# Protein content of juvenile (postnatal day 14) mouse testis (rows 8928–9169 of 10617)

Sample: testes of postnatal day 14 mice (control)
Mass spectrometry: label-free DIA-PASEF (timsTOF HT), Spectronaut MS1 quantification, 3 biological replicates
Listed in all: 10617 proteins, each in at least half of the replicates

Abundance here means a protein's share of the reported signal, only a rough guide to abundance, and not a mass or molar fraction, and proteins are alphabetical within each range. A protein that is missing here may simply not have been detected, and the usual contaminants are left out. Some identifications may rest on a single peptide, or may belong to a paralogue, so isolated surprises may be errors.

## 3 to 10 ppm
0610012G03Rik RIKEN cDNA 0610012G03 gene [A0A0J9YTR2]
2310022A10Rik Uncharacterized protein C19orf47 homolog [Q8R3Y5]
3110001I22Rik RIKEN cDNA 3110001I22 gene [Q9CZ70]
Ablim3 Actin-binding LIM protein 3 [Q69ZX8]
Adam22 Disintegrin and metalloproteinase domain-containing protein 22 [Q9R1V6]
Adap1 ArfGAP with dual PH domains 1 [E9PY16]
Adgra2 Adhesion G protein-coupled receptor A2 [Q91ZV8]
Aebp2 Zinc finger protein AEBP2 [Q9Z248]
Amer1 APC membrane recruitment protein 1 [Q7TS75]
Angptl2 Angiopoietin-related protein 2 [Q9R045]
Anks6 Ankyrin repeat and SAM domain-containing protein 6 [Q6GQX6]
Ap3m2 AP-3 complex subunit mu-2 [Q8R2R9]
Arhgap23 Rho GTPase-activating protein 23 [Q69ZH9]
Arhgap4 Rho GTPase-activating protein 4 [B1AUY2]
Arl5b ADP-ribosylation factor-like protein 5B [Q9D4P0]
Asb1 Ankyrin repeat and SOCS box protein 1 [Q9WV74]
Asxl1 Polycomb group protein ASXL1 [P59598]
Atl1 Atlastin-1 [Q8BH66]
Atp11c Phospholipid-transporting ATPase 11C [Q9QZW0]
B9d1 B9 domain-containing protein 1 [Q9R1S0]
Bach1 Transcription regulator protein BACH1 [P97302]
Bcan Brevican core protein [Q61361]
Bmal1 Basic helix-loop-helix ARNT-like protein 1 [Q9WTL8]
Bmp2 Bone morphogenetic protein 2 [P21274]
Bnc1 Zinc finger protein basonuclin-1 [O35914]
Bnip3 BCL2/adenovirus E1B 19 kDa protein-interacting protein 3 [O55003]
Borcs8 BLOC-1-related complex subunit 8 [Q9D6Y4]
Brip1 Fanconi anemia group J protein homolog [Q5SXJ3]
C1galt1c1 C1GALT1-specific chaperone 1 [Q9JMG2]
Cadps Calcium-dependent secretion activator 1 [Q80TJ1]
Camkk1 Calcium/calmodulin-dependent protein kinase kinase 1 [Q8VBY2]
Capn10 Calpain-10 [Q9ESK3]
Ccdc13 Coiled-coil domain-containing protein 13 [D3YV10]
Ccdc138 Coiled-coil domain-containing protein 138 [Q0VF22]
Ccdc51 Mitochondrial potassium channel [Q3URS9]
Ccnd2 G1/S-specific cyclin-D2 [P30280]
Ccnt2 Cyclin-T2 [Q7TQK0]
Cd55 Complement decay-accelerating factor, GPI-anchored [Q61475]
Cdc20 Cell division cycle protein 20 homolog [Q9JJ66]
Cebpa CCAAT/enhancer-binding protein alpha [P53566]
Cenpm Centromere protein M [Q9CQA0]
Cers3 Ceramide synthase 3 [Q1A3B0]
Cfap57 Cilia- and flagella-associated protein 57 [Q9D180]
Chic2 Cysteine-rich hydrophobic domain-containing protein 2 [Q9D9G3]
Chst12 Carbohydrate sulfotransferase 12 [Q99LL3]
Clec2l C-type lectin domain family 2 member L [P0C7M9]
Clmn Calmin [Q8C5W0]
Cntfr Ciliary neurotrophic factor receptor subunit alpha [O88507]
Cxxc5 CXXC-type zinc finger protein 5 [Q91WA4]
D17h6s53e Uncharacterized protein C6orf47 homolog [Q9Z1R4]
Dcaf12l1 DDB1- and CUL4-associated factor 12-like protein 1 [Q8CBW4]
Defb36 Beta-defensin 36 [Q8K3U4]
Dennd11 DENN domain-containing protein 11 [Q3UHG7]
Derl1 Derlin-1 [Q99J56]
Dnase2 Deoxyribonuclease-2-alpha [P56542]
Eif4ebp1 Eukaryotic translation initiation factor 4E-binding protein 1 [Q60876]
Elf1 ETS-related transcription factor Elf-1 [Q60775]
Enpp6 Glycerophosphocholine cholinephosphodiesterase ENPP6 [Q8BGN3]
Epb42 Protein 4.2 [P49222]
Epha1 Ephrin type-A receptor 1 [Q60750]
Esrra Steroid hormone receptor ERR1 [O08580]
Esx1 Extraembryonic, spermatogenesis, homeobox 1 [A2AG22]
Exd1 piRNA biogenesis protein EXD1 [Q8CDF7]
Fam120b Constitutive coactivator of peroxisome proliferator-activated receptor gamma [Q6RI63]
Fam193b Protein FAM193B [Q3U2K0]
Fbxl4 F-box/LRR-repeat protein 4 [Q8BH70]
Fig4 Polyphosphoinositide phosphatase [Q91WF7]
Fmc1 Protein FMC1 homolog [Q9CR13]
Foxp4 Forkhead box protein P4 [Q9DBY0]
Foxs1 Forkhead box protein S1 [Q61574]
Frzb Secreted frizzled-related protein 3 [P97401]
Galnt11 Polypeptide N-acetylgalactosaminyltransferase 11 [Q921L8]
Gldc Glycine dehydrogenase (decarboxylating), mitochondrial [Q91W43]
Gli1 Zinc finger protein GLI1 [P47806]
Gm8947 Predicted gene 8947 [A0A286YD13]
Gnb5 Guanine nucleotide-binding protein subunit beta-5 [A0A1L1STC5]
Golim4 Golgi integral membrane protein 4 [D3YVW2]
Gpc3 Glypican-3 [Q8CFZ4]
Gpc6 Glypican-6 [Q9R087]
Gprasp3 G protein-coupled receptor associated sorting protein 3 [Q6PB60]
Gprin3 G protein-regulated inducer of neurite outgrowth 3 [Q8BWS5]
Grpel2 GrpE protein homolog 2, mitochondrial [O88396]
Gstcd Glutathione S-transferase C-terminal domain-containing protein [Q5RL51]
Hemk1 MTRF1L release factor glutamine methyltransferase [Q921L7]
Hic1 Hypermethylated in cancer 1 protein [Q9R1Y5]
Hk3 Hexokinase-3 [Q3TRM8]
Ifitm3 Interferon-induced transmembrane protein 3 [Q9CQW9]
Ifnar2 Interferon alpha/beta receptor 2 [O35664]
Ighv10-3 Immunoglobulin heavy variable V10-3 [A0A075B5T6]
Ighv8-11 Immunoglobulin heavy variable V8-11 [A0A075B5X4]
Igkv16-104 Immunoglobulin kappa variable 16-104 [A0A0B4J1I1]
Igkv17-127 Immunoglobulin kappa variable 17-127 [A0A075B5J9]
Iglc2 Ig lambda-2 chain C region [P01844]
Insl3 Insulin-like 3 [O09107]
Itga8 Integrin alpha-8 [A2ARA8]
Kash5 Protein KASH5 [Q80VJ8]
Kat5 Histone acetyltransferase KAT5 [Q8CHK4]
Kctd21 BTB/POZ domain-containing protein KCTD21 [Q3URF8]
Klhl8 Kelch-like protein 8 [P59280]
Lats2 Serine/threonine-protein kinase LATS2 [Q7TSJ6]
Lbhd2 LBH domain-containing 2 [G3UW55]
Letm2 LETM1 domain-containing protein LETM2, mitochondrial [Q7TNU7]
Letmd1 LETM1 domain-containing protein 1 [Q924L1]
Lipc Hepatic triacylglycerol lipase [P27656]
Lmo1 Rhombotin-1 [A0A140LIB4]
Lmo4 LIM domain transcription factor LMO4 [P61969]
Lpar3 Lysophosphatidic acid receptor 3 [Q9EQ31]
Lrrc73 Gm88 protein [B2RWC4]
Mafk Transcription factor MafK [Q61827]
Mageb11 MAGE family member B11 [G3UW88]
Man1a1 Mannosyl-oligosaccharide 1,2-alpha-mannosidase IA [P45700]
Map3k1 Mitogen-activated protein kinase kinase kinase 1 [P53349]
Mapk12 Mitogen-activated protein kinase 12 [O08911]
Marchf6 E3 ubiquitin-protein ligase MARCHF6 [Q6ZQ89]
Mast4 Microtubule-associated serine/threonine-protein kinase 4 [Q811L6]
Mcrip2 MAPK regulated corepressor interacting protein 2 [Q9CQB2]
Med21 Mediator of RNA polymerase II transcription subunit 21 [Q9CQ39]
Mef2a Myocyte-specific enhancer factor 2A [Q60929]
Mex3a Mex3 RNA-binding family member A [G3UYU0]
Mfsd3 Major facilitator superfamily domain-containing protein 3 [Q5U419]
Mideas Mitotic deacetylase-associated SANT domain protein [E9Q2I4]
Mmp11 Stromelysin-3 [Q02853]
Mmp17 Matrix metalloproteinase-17 [Q9R0S3]
Mob3b MOB kinase activator 3B [Q8VE04]
Mon1a Vacuolar fusion protein MON1 homolog A [Q6PDG8]
Mrm2 rRNA methyltransferase 2, mitochondrial [Q9CPY0]
Mrpl35 Large ribosomal subunit protein bL35m [Q9CQL6]
Msantd4 Myb/SANT-like DNA-binding domain-containing protein 4 [Q91YU3]
Mterf3 Transcription termination factor 3, mitochondrial [Q8R3J4]
Mtf1 Metal regulatory transcription factor 1 [Q07243]
Mtfmt Methionyl-tRNA formyltransferase, mitochondrial [Q9D799]
Mtss2 Protein MTSS 2 [Q6P9S0]
Nabp2 SOSS complex subunit B1 [Q8R2Y9]
Nat8f4 N-acetyltransferase 8 (GCN5-related) family member 4 [G5E8L3]
Ncf1 Neutrophil cytosol factor 1 [Q09014]
Nktr NK-tumor recognition protein [P30415]
Nova2 RNA-binding protein Nova-2 [A0A1W2P872]
Npr3 Atrial natriuretic peptide receptor 3 [P70180]
Nr0b1 Nuclear receptor subfamily 0 group B member 1 [Q61066]
Nt5el 5' nucleotidase, ecto-like [Q9D3Z8]
P18528 Ig heavy chain V region 6.96
Paip2 Polyadenylate-binding protein-interacting protein 2 [Q9D6V8]
Pdgfrl Platelet-derived growth factor receptor-like protein [Q6PE55]
Pgap1 GPI inositol-deacylase [Q3UUQ7]
Pih1d2 PIH1 domain-containing protein 2 [Q8CHR9]
Pkp4 Plakophilin-4 [Q68FH0]
Plaat3 Phospholipase A and acyltransferase 3 [Q8R3U1]
Pld2 Phospholipase D2 [P97813]
Plek Pleckstrin [Q9JHK5]
Ppp1r3f Protein phosphatase 1 regulatory subunit 3F [Q9JIG4]
Q24JP4 Uncharacterized protein C5orf47 homolog
Q80UB0 Testin-2
Rab32 Ras-related protein Rab-32 [Q9CZE3]
Rad54l DNA repair and recombination protein RAD54-like [P70270]
Rbp7 Retinoid-binding protein 7 [Q9EPC5]
Redic1 Regulator of DNA class I crossover intermediates 1 [A0A087WRU1]
Rgl3 Ral guanine nucleotide dissociation stimulator-like 3 [Q3UYI5]
Rnd2 Rho-related GTP-binding protein RhoN [Q9QYM5]
Rp2 Protein XRP2 [Q9EPK2]
Rpp25 Ribonuclease P protein subunit p25 [Q91WE3]
Rpusd4 Pseudouridylate synthase RPUSD4, mitochondrial [Q9CWX4]
Rsrp1 Arginine/serine-rich protein 1 [Q3UC65]
Rtn1 Reticulon-1 [Q8K0T0]
Rtn2 Reticulon-2 [O70622]
S100a16 Protein S100-A16 [Q9D708]
Sap30 Histone deacetylase complex subunit SAP30 [O88574]
Scaf1 Splicing factor, arginine/serine-rich 19 [Q5U4C3]
Sco1 Protein SCO1 homolog, mitochondrial [Q5SUC9]
Sdhaf3 Succinate dehydrogenase assembly factor 3, mitochondrial [Q8BQU3]
Sel1l3 Protein sel-1 homolog 3 [Q80TS8]
Sema3c Semaphorin-3C [Q62181]
Senp5 Sentrin-specific protease 5 [Q6NXL6]
Sfxn2 Sideroflexin-2 [Q925N2]
Sgcb Beta-sarcoglycan [P82349]
Shb SH2 domain-containing adapter protein B [Q6PD21]
Siva1 Apoptosis regulatory protein Siva [O54926]
Slc25a14 Brain mitochondrial carrier protein 1 [Q9Z2B2]
Slc39a11 Zinc transporter ZIP11 [Q8BWY7]
Slc6a3 Sodium-dependent dopamine transporter [Q61327]
Slc8a1 Sodium/calcium exchanger 1 [A0A3Q4EBU5]
Slc9a1 Sodium/hydrogen exchanger 1 [Q61165]
Snip1 Smad nuclear-interacting protein 1 [Q8BIZ6]
Snrnp25 U11/U12 small nuclear ribonucleoprotein 25 kDa protein [Q8VIK1]
Sobp Sine oculis-binding protein homolog [Q0P5V2]
Socs2 Suppressor of cytokine signaling 2 [O35717]
Spire2 Protein spire homolog 2 [Q8K1S6]
Ssc5d Soluble scavenger receptor cysteine-rich domain-containing protein SSC5D [Q8BV57]
St6gal1 Beta-galactoside alpha-2,6-sialyltransferase 1 [Q64685]
Stard8 StAR-related lipid transfer protein 8 [Q8K031]
Steap4 Metalloreductase STEAP4 [Q923B6]
Supt3 SPT3, SAGA and STAGA complex component [Q8BVY4]
Susd3 Sushi domain-containing protein 3 [Q9D176]
Tab2 TGF-beta-activated kinase 1 and MAP3K7-binding protein 2 [Q99K90]
Tagln3 Transgelin-3 [Q9R1Q8]
Tatdn2 TatD DNase domain-containing 2 [B7ZNL9]
Tbccd1 TBCC domain-containing protein 1 [Q640P7]
Tcfl5 Tcfl5 protein [Q32NY8]
Tcp11l1 T-complex protein 11-like protein 1 [Q8BTG3]
Tctn3 Tectonic-3 [Q8R2Q6]
Ten1 CST complex subunit TEN1 [Q9D7K2]
Tepsin AP-4 complex accessory subunit Tepsin [Q3U3N6]
Thap11 THAP domain-containing protein 11 [Q9JJD0]
Timm9 Mitochondrial import inner membrane translocase subunit Tim9 [Q9WV98]
Tlnrd1 Talin rod domain-containing protein 1 [Q9ERE8]
Tmem128 Transmembrane protein 128 [Q9CZB9]
Tmem147 BOS complex subunit TMEM147 [Q9CQG6]
Tmprss12 Transmembrane protease serine 12 [Q3V0Q7]
Tpsb2 Tryptase beta-2 [P21845]
Trex1 Three-prime repair exonuclease 1 [Q91XB0]
Tspyl5 Testis-specific Y-encoded-like protein 5 [Q69ZB3]
Ttbk2 Tau-tubulin kinase 2 [Q3UVR3]
Ttc7a Tetratricopeptide repeat protein 7A [Q8BGB2]
Ttyh3 Protein tweety homolog 3 [Q6P5F7]
Tube1 Tubulin epsilon chain [Q9D6T1]
Txlnb Beta-taxilin [Q8VBT1]
Txnl4b Thioredoxin-like protein 4B [Q8BUH1]
Ubash3a Ubiquitin-associated and SH3 domain-containing protein A [Q3V3E1]
Ulk3 Serine/threonine-protein kinase ULK3 [Q3U3Q1]
Uqcc3 Ubiquinol-cytochrome-c reductase complex assembly factor 3 [Q8K2T4]
Vamp5 Vesicle-associated membrane protein 5 [Q9Z2P8]
Vegfd Vascular endothelial growth factor D [P97946]
Vezf1 Vascular endothelial zinc finger 1 [Q5SXC4]
Wdr24 GATOR2 complex protein WDR24 [Q8CFJ9]
Wtip Wilms tumor protein 1-interacting protein [Q7TQJ8]
Xpa DNA repair protein complementing XP-A cells homolog [Q64267]
Yju2b Probable splicing factor YJU2B [Q9D516]
Yy2 Transcription factor YY2 [Q3TTC2]
Zbed3 Zinc finger BED domain-containing protein 3 [Q9D0L1]
Zbtb44 Zinc finger and BTB domain-containing protein 44 [Q8R0A2]
Zbtb49 Zinc finger and BTB domain-containing protein 49 [Q8BXX2]
Zdhhc5 Palmitoyltransferase ZDHHC5 [Q8VDZ4]
Zfp36l1 mRNA decay activator protein ZFP36L1 [P23950]
Zfp651 Zinc finger protein 651 [E9PZ11]
Znf146 Zinc finger protein OZF [Q8BQN6]
Znf24 Zinc finger protein 24 [Q91VN1]
Znf316 Zinc finger protein 316 [Q6PGE4]
Znf629 Zinc finger protein 629 [Q6A085]
Znf821 Zinc finger protein 821 [Q6PD05]
Znhit1 Zinc finger HIT domain-containing protein 1 [Q8R331]
Zrsr2 U2 small nuclear ribonucleoprotein auxiliary factor 35 kDa subunit-related protein 2 [Q62377]
Zscan12 Zinc finger and SCAN domain-containing protein 12 [Q9Z1D7]
Zup1 Zinc finger-containing ubiquitin peptidase 1 [Q3T9Z9]